# Snx2 Sorting nexin-2 in Mus musculus (entries 1 to 255 of 510)

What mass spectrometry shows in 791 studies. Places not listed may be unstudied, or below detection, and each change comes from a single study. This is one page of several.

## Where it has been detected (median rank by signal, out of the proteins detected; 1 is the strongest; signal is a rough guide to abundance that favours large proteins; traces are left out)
- liver endothelial cells; #35 of 4100 (1 study)
- liver sinusoidal endothelial cells; #100 of 6500 (1 study)
- B cells; #100 of 6000 (3 studies, 90 to 870)
- dorsal root ganglion macrophages; #65 of 1900 (1 study)
- peritoneal exudate cells; #150 of 4700 (1 study)
- spleen B cells; #210 of 5900 (2 studies, 200 to 220)
- activated B cells; #270 of 7800 (2 studies, 200 to 340)
- immortalized macrophages; #180 of 3400 (2 studies, 160 to 200)
- macrophages; #250 of 5500 (2 studies, 150 to 350)
- MutuDC cells; #280 of 6400 (1 study)
- BMA3.1A7 cells; #260 of 5500 (1 study)
- immortalized bone marrow-derived macrophages; #240 of 4400 (5 studies, 76 to 610)
- J774A.1 cells; #290 of 5900 (1 study)
- Hoxb8-derived macrophages; #280 of 5100 (2 studies, 240 to 320)
- peritoneal macrophages; #340 of 6800 (1 study)
- preosteoclasts; #330 of 5600 (1 study)
- bone marrow-derived macrophages; #270 of 3600 (13 studies, middle half 240 to 310)
- peritoneal mast cells; #310 of 4700 (1 study)
- spleen; #370 of 6100 (13 studies, middle half 320 to 560)
- marginal zone B cells; #350 of 4900 (1 study)
- splenic marginal zone B cells; #350 of 4900 (1 study)
- spinal cord macrophages; #460 of 8400 (1 study)
- cultured microglia; #430 of 7000 (1 study)
- bone marrow pro/pre-B cells; #330 of 4200 (1 study)
- microglia; #400 of 5600 (10 studies, middle half 380 to 550)
- bone marrow-derived dendritic cells (Mus musculus with Murine coronavirus); #280 of 2600 (1 study)
- subcutaneous white adipose tissue; #430 of 6100 (3 studies, 260 to 580)
- splenic red pulp macrophages; #460 of 6400 (1 study)
- pre-B cells; #310 of 3000 (2 studies, 300 to 330)
- BV-2 cells; #450 of 6000 (5 studies, 280 to 840)
- glomeruli; #580 of 9700 (1 study)
- blastocyst; #400 of 4300 (4 studies, 210 to 540)
- peripheral nerve; #330 of 2900 (1 study)
- lymph node T cells; #520 of 7000 (1 study)
- pluripotent stem cells; #530 of 7000 (1 study)
- alveolar macrophages; #400 of 4000 (1 study)
- subcutaneous adipose tissue; #510 of 6200 (2 studies, 300 to 720)
- MH22a cells; #520 of 6300 (1 study)
- lung fibroblasts; #580 of 7100 (1 study)
- gonadal adipose tissue; #580 of 6400 (1 study)
- podocytes; #540 of 5500 (2 studies, 400 to 680)
- alveolar type 2 cells; #450 of 3700 (1 study)
- C2C12 cells; #570 of 6100 (2 studies, 500 to 640)
- bone marrow-derived dendritic cells; #400 of 2900 (2 studies, 280 to 520)
- CGR8 cells; #580 of 6000 (1 study)
- IMG microglial cells; #660 of 7700 (2 studies, 570 to 750)
- LLC cells; #560 of 5500 (1 study)
- skin fibroblasts; #560 of 5400 (1 study)
- visceral adipose tissue; #620 of 6300 (2 studies, 460 to 780)
- epididymal white adipose tissue; #550 of 4800 (5 studies, 440 to 880)
- dendritic cells; #190 of 560 (1 study)
- kidney abscess (Mus musculus with Staphylococcus aureus); #370 of 2100 (1 study)
- gonadal white adipocytes; #720 of 7600 (1 study)
- bone marrow-derived macrophages (Mus musculus with Mycobacterium avium); #390 of 2100 (1 study)
- B16 cells; #630 of 5600 (1 study)
- diaphragm; #670 of 6100 (1 study)
- cortical thymic epithelial cells; #460 of 2900 (1 study)
- glomerular endothelial cells; #540 of 4000 (1 study)
- RAW264.7 cells; #610 of 4900 (5 studies, 180 to 940)
- cardiac endothelial cells; #410 of 2100 (1 study)
- fetal liver HSPCs; #550 of 3800 (1 study)
- tenocytes; #710 of 6200 (1 study)
- paw skin; #760 of 6900 (2 studies)
- intestinal crypts; #560 of 3800 (2 studies, 320 to 800)
- N9 microglia; #730 of 6300 (1 study)
- midbrain; #660 of 5100 (1 study)
- sciatic nerve; #680 of 5500 (6 studies, 230 to 1000)
- lung tumor; #670 of 5000 (2 studies)
- pericytes; #670 of 5000 (1 study)
- calvarial osteoblasts; #670 of 4800 (1 study)
- large intestine; #830 of 7300 (1 study)
- mast cells; #790 of 6600 (1 study)
- blood progenitor cells; #890 of 8300 (1 study)
- gastruloids; #700 of 5000 (1 study)
- forepaw; #580 of 3500 (1 study)
- neocortex; #720 of 5100 (1 study)
- adipose tissue; #810 of 6500 (1 study)
- stomach; #900 of 7700 (3 studies, 700 to 1000)
- abscess interface (Mus musculus with Staphylococcus aureus); #480 of 2200 (1 study)
- lung adenocarcinoma cells; #770 of 5500 (1 study)
- spleen T cells; #600 of 3300 (1 study)
- reprogrammed hepatocytes; #660 of 3800 (1 study)
- gastric epithelial cells; #710 of 4400 (1 study)
- sublingual gland; #670 of 3900 (1 study)
- cochlea; #390 of 1300 (1 study)
- spermatocytes; #910 of 7000 (1 study)
- bone marrow inflammatory monocytes; #910 of 6700 (1 study)
- lung; #790 of 5000 (21 studies, middle half 660 to 910)
- hematopoietic stem cells; #800 of 5100 (2 studies, 690 to 900)
- cytotoxic T cells; #910 of 6600 (5 studies, 630 to 1100)
- embryo; #860 of 5700 (1 study)
- colonic mucus; #440 of 1500 (1 study)
- back skin; #690 of 3600 (1 study)
- T-cell blasts; #740 of 4100 (1 study)
- bEnd.3 cells; #840 of 5300 (2 studies, 720 to 970)
- kidney glomerulus; #1100 of 8800 (1 study)
- T cells; #830 of 5100 (4 studies, 560 to 1100)
- AML cells; #870 of 5600 (1 study)
- lung neutrophils; #740 of 4000 (2 studies, 710 to 770)
- osteoclasts; #690 of 3400 (1 study)
- Th2 cells; #1000 of 7200 (2 studies, 820 to 1200)
- bone marrow monocytes; #760 of 4100 (1 study)
- LM3 cells; #910 of 5800 (1 study)
- kidney; #870 of 5100 (27 studies, middle half 700 to 1100)
- CD4+ T cells; #950 of 6100 (9 studies, middle half 740 to 1000)
- cecal submucosal edema; #570 of 2100 (1 study)
- inhibitory forebrain neurons; #780 of 3800 (1 study)
- kidney (Mus musculus with Mouse kidney parvovirus); #580 of 2100 (1 study)
- embryonic stem cells; #890 of 4900 (26 studies, middle half 710 to 1100)
- type II pneumocytes; #510 of 1600 (1 study)
- posterior presomitic mesoderm; #1100 of 7400 (1 study)
- back skin dermis; #550 of 1900 (1 study)
- monocytic MDSCs; #550 of 1900 (1 study)
- Ba/F3 cells; #900 of 4900 (3 studies, 590 to 1200)
- somites; #1100 of 7500 (1 study)
- natural killer cells; #860 of 4600 (2 studies, 780 to 950)
- ear dermis; #570 of 2000 (1 study)
- anterior presomitic mesoderm; #1100 of 7500 (1 study)
- B16-F10 cells; #1100 of 7400 (1 study)
- forebrain; #890 of 4700 (2 studies, 580 to 1200)
- GT1-7 cells; #800 of 3700 (1 study)
- lung tumor-derived cells; #560 of 1800 (1 study)
- cardiac outflow tract; #1000 of 6200 (1 study)
- AML12 cells; #820 of 3900 (2 studies, 580 to 1100)
- intestine; #1200 of 7600 (3 studies, 500 to 1900)
- distal colon; #1000 of 6000 (1 study)
- pancreatic islets; #1000 of 5700 (6 studies, 720 to 1200)
- tear fluid; #490 of 1300 (2 studies, 260 to 710)
- small cell lung cancer cells; #1000 of 5700 (1 study)
- aorta; #850 of 4000 (4 studies, 650 to 940)
- colon (Mus musculus with Citrobacter rodentium); #930 of 4700 (1 study)
- naive CD8+ T cells; #930 of 4700 (2 studies, 650 to 1200)
- lung endothelial cells; #410 of 900 (1 study)
- glomerulus; #870 of 4100 (4 studies, 750 to 1200)
- synovial fluid; #600 of 2000 (1 study)
- thoracic aorta; #1200 of 7900 (1 study)
- blood myeloid cells; #1100 of 6000 (1 study)
- intestinal smooth muscle; #430 of 960 (1 study)
- hepatoma cells; #1300 of 8600 (1 study)
- cortical astrocytes; #1100 of 6500 (1 study)
- colon; #800 of 3300 (12 studies, middle half 600 to 1000)
- induced regulatory T cells; #850 of 3800 (1 study)
- RAW264.7 cells (Mus musculus with Streptococcus suis); #740 of 2800 (1 study)
- CD8+ T cells; #1100 of 6500 (15 studies, middle half 900 to 1400)
- Hepa 1-6 cells; #1100 of 6100 (2 studies, 1000 to 1200)
- jejunum; #1200 of 6700 (2 studies, 870 to 1400)
- pancreas; #1200 of 7000 (3 studies, 1000 to 1200)
- mesangial cells; #830 of 3500 (1 study)
- cecum; #920 of 4200 (1 study)
- submandibular gland; #880 of 3900 (1 study)
- trachea; #510 of 1300 (1 study)
- ovary; #1200 of 6900 (2 studies, 980 to 1400)
- pancreatic epithelial cells; #1000 of 5400 (1 study)
- small intestine; #1100 of 6000 (2 studies, 940 to 1300)
- 3T3-L1 adipocytes; #790 of 3000 (1 study)
- ileum; #1100 of 6100 (1 study)
- heart left ventricle; #980 of 4600 (4 studies, 720 to 1200)
- γδT17 cells; #1100 of 6100 (1 study)
- head; #1100 of 5800 (1 study)
- liver; #990 of 4600 (86 studies, middle half 810 to 1300)
- right atrium; #1100 of 5500 (2 studies)
- thalamus; #1400 of 8800 (1 study)
- naive CD4+ T cells; #860 of 3500 (4 studies, 490 to 930)
- CLU177 cells; #940 of 4100 (1 study)
- olfactory bulb; #900 of 3600 (3 studies, 760 to 1200)
- bone marrow; #1000 of 4400 (4 studies, 600 to 1300)
- proximal colon; #1200 of 5900 (1 study)
- tendon; #820 of 3000 (2 studies, 800 to 840)
- Th17 cells; #1000 of 4600 (2 studies, 720 to 1300)
- forearm bone; #1200 of 6400 (1 study)
- hematopoietic progenitor cells; #1200 of 6600 (1 study)
- bone marrow neutrophils; #960 of 4000 (3 studies, 710 to 1300)
- spermatogonia; #1200 of 5900 (2 studies)
- NIH-3T3 cells; #1000 of 4600 (8 studies, middle half 810 to 1200)
- iKras PDAC cells; #1100 of 5100 (1 study)
- skin; #790 of 2600 (4 studies, 290 to 950)
- leukemia stem cells; #1200 of 6100 (2 studies, 820 to 1600)
- fibroblasts; #1200 of 6400 (2 studies, 700 to 1700)
- hepatocellular carcinoma tumor; #510 of 1100 (1 study)
- neuroblastoma tumor; #1400 of 8200 (2 studies, 1300 to 1500)
- left atrium; #1100 of 5300 (2 studies, 1100 to 1200)
- kidney tubules; #1200 of 6100 (2 studies, 1100 to 1300)
- nucleus pulposus; #1000 of 4300 (1 study)
- femur; #1200 of 6200 (1 study)
- neural stem cells; #950 of 3600 (4 studies, 490 to 1200)
- thymus; #1400 of 7800 (3 studies, 800 to 1500)
- frontal cortex; #1200 of 5400 (2 studies)
- kidney medullary cells; #1000 of 4200 (1 study)
- prefrontal cortex; #1200 of 5600 (4 studies, 960 to 1700)
- pancreatic cancer cells; #1400 of 7100 (1 study)
- MIN6 cells; #1200 of 5600 (2 studies, 1200 to 1300)
- NCU10K cells; #970 of 3600 (1 study)
- mIMCD-3 cells; #1200 of 5100 (2 studies, 1100 to 1300)
- embryonic fibroblasts; #1100 of 4800 (26 studies, middle half 830 to 1300)
- saliva; #850 of 2700 (1 study)
- hippocampal neurons; #1500 of 8000 (1 study)
- cornea; #560 of 1100 (1 study)
- Pfa1 cells; #1100 of 4100 (1 study)
- muscle; #980 of 3500 (2 studies, 920 to 1100)
- circle of Willis; #1100 of 4000 (1 study)
- intestinal organoids; #1100 of 4600 (3 studies, 1100 to 1800)
- lineage-negative bone marrow cells; #1100 of 4000 (1 study)
- tail tendon; #810 of 2300 (1 study)
- cultured hippocampal neurons; #1100 of 4400 (1 study)
- bone marrow stromal cells; #480 of 800 (1 study)
- pelvis; #1300 of 6100 (1 study)
- dentate gyrus; #1100 of 3800 (2 studies, 1000 to 1100)
- neural progenitor cells; #1200 of 4600 (2 studies, 1100 to 1200)
- kidney cortex; #710 of 1700 (2 studies, 390 to 1000)
- pancreatic cancer organoids; #1200 of 5100 (1 study)
- spinal cord neural stem cells; #1300 of 5400 (1 study)
- cortical GFP-negative cells; #1100 of 3900 (2 studies, 700 to 1500)
- MPC3 cells; #880 of 2500 (1 study)
- Hoxb8-FL cells; #900 of 2600 (1 study)
- EpH4 cells; #750 of 1800 (1 study)
- Y1 cells; #1000 of 3400 (1 study)
- splenic CD4+ T cells; #740 of 1700 (1 study)
- cardiomyocytes; #1100 of 3900 (2 studies, 960 to 1300)
- right ventricle; #1200 of 4800 (4 studies, 1200 to 2200)
- calvaria; #1200 of 4600 (1 study)
- nucleus accumbens; #1100 of 3600 (2 studies)
- cortical neurons; #1300 of 5200 (8 studies, middle half 1100 to 1500)
- brain endothelial cells; #1100 of 3700 (6 studies, 460 to 1700)
- brain; #1300 of 4700 (44 studies, middle half 940 to 1500)
- lens; #1000 of 3100 (2 studies, 820 to 1200)
- lymph node fibroblastic reticular cells; #980 of 2800 (1 study)
- cortico-hippocampal neurons; #1200 of 3800 (1 study)
- striatum; #1300 of 5100 (9 studies, middle half 1200 to 1500)
- oocytes; #1300 of 4700 (2 studies, 490 to 2100)
- aortic arch; #830 of 1900 (2 studies, 490 to 1200)
- dorsal root ganglion; #1700 of 7900 (3 studies, 1100 to 1800)
- intestinal epithelial cells; #1600 of 7300 (1 study)
- left ventricle; #1300 of 4700 (6 studies, 1100 to 2200)
- spinal cord; #1100 of 3400 (4 studies, 780 to 1800)
- KPK cells; #1200 of 3700 (1 study)
- MEF cells; #1400 of 5100 (1 study)
- hypothalamus; #1500 of 6000 (7 studies, 640 to 1600)
- brown adipose tissue; #1100 of 3300 (9 studies, middle half 850 to 1400)
- heart; #1200 of 4000 (30 studies, middle half 1100 to 1500)
- colon epithelial cells; #1300 of 4700 (5 studies, 850 to 1500)
- activated CD4+ T cells; #1300 of 4600 (2 studies, 1300 to 1400)
- hippocampus; #1300 of 4400 (38 studies, middle half 1200 to 1600)
- activated splenocytes; #1400 of 5000 (1 study)
- Hoxb8-derived neutrophils; #1200 of 3900 (1 study)
- preCFU-E bone marrow progenitors; #1300 of 4400 (1 study)
- cerebral microvessels; #950 of 2300 (1 study)
- prostate; #1100 of 3100 (2 studies, 1000 to 1200)
- ML-1 cells; #1700 of 7000 (1 study)
- cerebellum; #1200 of 3600 (11 studies, middle half 1100 to 1400)
- embryo head; #1700 of 7400 (1 study)
- Hoxb8 progenitor cells; #1400 of 4800 (1 study)
- reticulocytes; #910 of 2000 (1 study)
- blood plasma; #1000 of 2400 (1 study)
- mammary tumor cells; #1100 of 2700 (1 study)
- spinal cord stem cell cultures; #1500 of 4900 (1 study)